TPM4, Uncharacterized protein, Cavia porcellus [H0VP72]

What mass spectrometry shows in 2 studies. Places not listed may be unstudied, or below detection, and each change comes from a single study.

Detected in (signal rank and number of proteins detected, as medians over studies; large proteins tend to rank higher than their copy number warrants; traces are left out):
• choroid | #450 of 6700 (1 study)
• cochlea | #330 of 1300 (1 study)
• sclera | #750 of 6100 (1 study)
• retina | #2900 of 6600 (1 study)